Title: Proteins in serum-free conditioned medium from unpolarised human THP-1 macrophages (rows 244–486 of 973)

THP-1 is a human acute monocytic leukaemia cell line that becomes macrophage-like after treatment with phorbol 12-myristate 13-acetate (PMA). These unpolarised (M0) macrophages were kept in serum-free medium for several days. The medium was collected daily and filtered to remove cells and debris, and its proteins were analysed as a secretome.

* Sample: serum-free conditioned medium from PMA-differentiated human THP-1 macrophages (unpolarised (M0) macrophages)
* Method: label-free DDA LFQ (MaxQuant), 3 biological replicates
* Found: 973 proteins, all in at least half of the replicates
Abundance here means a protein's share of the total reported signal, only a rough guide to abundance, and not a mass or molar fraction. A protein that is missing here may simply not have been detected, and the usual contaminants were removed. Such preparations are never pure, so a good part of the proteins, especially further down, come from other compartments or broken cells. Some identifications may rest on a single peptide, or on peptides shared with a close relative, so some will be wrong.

* SFPQ [P23246]; 560 ppm
* LMAN2 [Q12907]; 560 ppm
* STMN1 [P16949]; 560 ppm
* ZMPSTE24 [O75844]; 550 ppm
* OLA1 [Q9NTK5]; 550 ppm
* SQOR [Q9Y6N5]; 550 ppm
* ANP32A [P39687]; 550 ppm
* FERMT3 [Q86UX7]; 540 ppm
* CCT3 [P49368]; 530 ppm
* SERPINH1 [P50454]; 530 ppm
* RPS16 [P62249]; 530 ppm
* RPS11 [P62280]; 530 ppm
* PDIA4 [P13667]; 520 ppm
* PSMB6 [P28072]; 520 ppm
* RPL17 [P18621]; 520 ppm
* ANXA1 [P04083]; 520 ppm
* PSMB2 [P49721]; 510 ppm
* RAB1A/RAB1C [P62820]; 510 ppm
* CCT2 [P78371]; 500 ppm
* RPL12 [P30050]; 500 ppm
* EIF4A1 [P60842]; 500 ppm
* CD44 [P16070]; 500 ppm
* TPT1 [P13693]; 500 ppm
* RPS9 [P46781]; 500 ppm
* NUDC [Q9Y266]; 490 ppm
* SCP2 [P22307]; 490 ppm
* TCP1 [P17987]; 490 ppm
* RPL7 [P18124]; 490 ppm
* CLIC4 [Q9Y696]; 490 ppm
* LGALS3 [P17931]; 480 ppm, seen in 2 of 3
* ANXA6 [P08133]; 480 ppm
* RPL11 [P62913]; 480 ppm
* HNRNPL [P14866]; 480 ppm
* PSMB8 [P28062]; 480 ppm
* RPL3 [P39023]; 470 ppm
* GANAB [Q14697]; 470 ppm
* CTPS1 [P17812]; 470 ppm
* RAB1B [Q9H0U4]; 470 ppm, seen in 2 of 3
* YBX1 [P67809]; 470 ppm
* RPL13 [P26373]; 470 ppm
* VARS1 [P26640]; 470 ppm
* STIP1 [P31948]; 470 ppm
* KPNB1 [Q14974]; 460 ppm
* HSPA4 [P34932]; 460 ppm
* SRSF6/SRSF4 [Q13247]; 450 ppm
* ATP5F1C [P36542]; 450 ppm
* ILF3 [Q12906]; 450 ppm
* RPLP2 [P05387]; 450 ppm
* AIFM1 [O95831]; 450 ppm
* RPN1 [P04843]; 450 ppm
* ANP32B [Q92688]; 450 ppm
* ARF3/ARF1 [P61204]; 450 ppm
* UBA1 [P22314]; 450 ppm
* RPS28 [P62857]; 440 ppm
* RPL18 [Q07020]; 440 ppm
* CST3 [P01034]; 440 ppm
* RPL13A/RPL13AP3 [P40429]; 440 ppm
* CCT7 [Q99832]; 440 ppm
* CCT5 [P48643]; 430 ppm
* SRSF7 [Q16629]; 430 ppm
* CPPED1 [Q9BRF8]; 430 ppm
* ANPEP [P15144]; 430 ppm
* EFHD2 [Q96C19]; 430 ppm
* AK2 [P54819]; 430 ppm
* ARCN1 [P48444]; 430 ppm
* PICALM [Q13492]; 430 ppm
* PDIA6 [Q15084]; 430 ppm
* HSD17B4 [P51659]; 420 ppm
* GSR [P00390]; 420 ppm
* RPS3 [P23396]; 420 ppm
* SLC25A5 [P05141]; 420 ppm
* GLUD1/GLUD2 [P00367]; 420 ppm
* MMP14 [P50281]; 420 ppm
* CAB39 [Q9Y376]; 410 ppm
* ECM1 [Q16610]; 410 ppm
* SAMHD1 [Q9Y3Z3]; 410 ppm
* RPS4X/RPS4Y2 [P62701]; 410 ppm
* HYOU1 [Q9Y4L1]; 410 ppm
* RPS12 [P25398]; 410 ppm
* VDAC2 [P45880]; 410 ppm
* PA2G4 [Q9UQ80]; 410 ppm
* HARS1 [P12081]; 410 ppm
* RPL6 [Q02878]; 410 ppm
* RPL28 [P46779]; 410 ppm
* MTDH [Q86UE4]; 410 ppm
* ERH [P84090]; 400 ppm
* PLAUR [Q03405]; 400 ppm
* SOD1 [P00441]; 400 ppm
* RPL7A [P62424]; 400 ppm
* MIF [P14174]; 400 ppm
* RNH1 [P13489]; 400 ppm
* HLA-C/HLA-H [P10321]; 390 ppm
* ATP5F1B [P06576]; 390 ppm
* HNRNPF [P52597]; 390 ppm
* LAP3 [P28838]; 380 ppm
* FAH [P16930]; 380 ppm
* IDH1 [O75874]; 380 ppm
* ANXA11 [P50995]; 380 ppm
* HSPH1 [Q92598]; 380 ppm
* RPS8 [P62241]; 380 ppm
* AIMP1 [Q12904]; 380 ppm
* ANXA4 [P09525]; 380 ppm
* DPP3 [Q9NY33]; 370 ppm
* CMPK1 [P30085]; 370 ppm
* INPP5D [Q92835]; 370 ppm
* UQCRC2 [P22695]; 370 ppm
* SRP72 [O76094]; 370 ppm, seen in 2 of 3
* USP7 [Q93009]; 370 ppm
* PYCARD [Q9ULZ3]; 360 ppm
* TXNDC17 [Q9BRA2]; 360 ppm
* EIF2S3/EIF2S3B [P41091]; 360 ppm
* CD63 [P08962]; 360 ppm, seen in 2 of 3
* XRCC6 [P12956]; 360 ppm
* KRT18 [P05783]; 360 ppm
* RPL31 [P62899]; 360 ppm
* PPIF [P30405]; 350 ppm
* EPRS1 [P07814]; 350 ppm
* SRP14 [P37108]; 350 ppm
* ACLY [P53396]; 350 ppm
* GGCT [O75223]; 350 ppm
* RAB5C [P51148]; 350 ppm
* RPS5 [P46782]; 350 ppm
* RAB7A [P51149]; 350 ppm
* LGALS9/LGALS9C/LGALS9B [O00182]; 350 ppm
* AHNAK [Q09666]; 350 ppm
* CCT6A [P40227]; 350 ppm
* GNAI3 [P08754]; 340 ppm
* HNRNPAB [Q99729]; 340 ppm
* GLOD4 [Q9HC38]; 340 ppm
* TUFM [P49411]; 340 ppm
* ELAVL1 [Q15717]; 340 ppm
* RPS25 [P62851]; 340 ppm
* FUBP1 [Q96AE4]; 340 ppm
* EIF4E [P06730]; 340 ppm
* CAPRIN1 [Q14444]; 340 ppm
* DPP7 [Q9UHL4]; 340 ppm
* EIF2S1 [P05198]; 330 ppm
* CKAP5 [Q14008]; 330 ppm
* SRSF1 [Q07955]; 330 ppm
* ATP5PO [P48047]; 330 ppm
* PPP2R1A [P30153]; 330 ppm
* CNBP [P62633]; 330 ppm
* PHGDH [O43175]; 330 ppm
* S100A9 [P06702]; 320 ppm
* CD14 [P08571]; 320 ppm
* ST13/ST13P4/ST13P5 [P50502]; 320 ppm
* STK10 [O94804]; 320 ppm
* TXNDC12 [O95881]; 320 ppm
* RPS27 [P42677]; 320 ppm
* DYNC1H1 [Q14204]; 320 ppm
* SERPINF1 [P36955]; 310 ppm
* PTPN6 [P29350]; 310 ppm
* PSMA5 [P28066]; 310 ppm
* ARHGDIA [P52565]; 310 ppm
* DKC1 [O60832]; 310 ppm
* COPA [P53621]; 300 ppm
* ERLIN2 [O94905]; 300 ppm, seen in 2 of 3
* DLD [P09622]; 300 ppm
* SLC25A11 [Q02978]; 300 ppm
* RCC2 [Q9P258]; 300 ppm
* H1-0 [P07305]; 300 ppm
* VCL [P18206]; 300 ppm
* SERPINI1 [Q99574]; 300 ppm
* ARL8B/ARL8A [Q9NVJ2]; 300 ppm
* PCBP1 [Q15365]; 300 ppm
* PRKCSH [P14314]; 300 ppm
* RPL27 [P61353]; 300 ppm
* SEC22B [O75396]; 300 ppm
* SNRPA [P09012]; 300 ppm
* ASS1 [P00966]; 300 ppm
* MYDGF [Q969H8]; 290 ppm, seen in 2 of 3
* RAB6A [P20340]; 290 ppm, seen in 2 of 3
* RPL15 [P61313]; 290 ppm
* CDO1 [Q16878]; 290 ppm
* TPP2 [P29144]; 290 ppm
* RPL30 [P62888]; 290 ppm
* RPS21 [P63220]; 290 ppm
* MAN2B1 [O00754]; 290 ppm
* ILF2 [Q12905]; 290 ppm
* SEC23B [Q15437]; 290 ppm, seen in 2 of 3
* ATP5MG [O75964]; 290 ppm, seen in 2 of 3
* APEH [P13798]; 280 ppm
* IMPA1 [P29218]; 280 ppm
* COPB2 [P35606]; 280 ppm
* COX4I1 [P13073]; 280 ppm, seen in 2 of 3
* SNRPD3 [P62318]; 280 ppm, seen in 2 of 3
* ATP5ME [P56385]; 280 ppm
* CNDP2 [Q96KP4]; 270 ppm
* DSTN [P60981]; 270 ppm
* TMPO [P42167]; 270 ppm
* PACSIN2 [Q9UNF0]; 270 ppm
* ATP6V1A [P38606]; 270 ppm
* SEPTIN11 [Q9NVA2]; 270 ppm
* PAK2 [Q13177]; 270 ppm
* DDX39B [Q13838]; 270 ppm
* PAFAH1B1 [P43034]; 260 ppm
* ATP1A1/ATP1A3 [P05023]; 260 ppm
* CBX3 [Q13185]; 260 ppm
* RPL32 [P62910]; 260 ppm
* BCAP31 [P51572]; 260 ppm
* MAGOHB/MAGOH [Q96A72]; 260 ppm
* PDCD6IP [Q8WUM4]; 260 ppm
* UGP2 [Q16851]; 260 ppm
* DHX9 [Q08211]; 260 ppm
* MAPRE1 [Q15691]; 250 ppm
* PKP1 [Q13835]; 250 ppm
* SND1 [Q7KZF4]; 250 ppm
* RPL18A [Q02543]; 250 ppm
* PPA2 [Q9H2U2]; 250 ppm
* PHB2 [Q99623]; 250 ppm
* RAB10 [P61026]; 250 ppm, seen in 2 of 3
* CNPY2 [Q9Y2B0]; 250 ppm
* LRRFIP1 [Q32MZ4]; 250 ppm
* IFI16 [Q16666]; 250 ppm
* RALY [Q9UKM9]; 250 ppm
* GGH [Q92820]; 250 ppm
* MANF [P55145]; 250 ppm
* RPL35A [P18077]; 250 ppm
* RPL4 [P36578]; 240 ppm
* EVL [Q9UI08]; 240 ppm
* CLTB [P09497]; 240 ppm
* OTUB1 [Q96FW1]; 240 ppm
* SSBP1 [Q04837]; 240 ppm
* AKR1B1 [P15121]; 240 ppm
* HAGH [Q16775]; 240 ppm
* CSRP1 [P21291]; 240 ppm
* SARS1 [P49591]; 240 ppm
* CLTA [P09496]; 240 ppm
* G6PD [P11413]; 230 ppm
* KHSRP [Q92945]; 230 ppm
* TOP1 [P11387]; 230 ppm
* ATIC [P31939]; 230 ppm
* IGFBP4 [P22692]; 230 ppm
* CTSL [P07711]; 230 ppm
* CBX5 [P45973]; 230 ppm
* ACADVL [P49748]; 230 ppm
* TRIM28 [Q13263]; 230 ppm
* RTN3 [O95197]; 230 ppm
* UFC1 [Q9Y3C8]; 230 ppm
* SUMO1 [P63165]; 230 ppm, seen in 2 of 3
* PPP1CA [P62136]; 230 ppm
* DYNC1I2 [Q13409]; 230 ppm
* SNRPF [P62306]; 230 ppm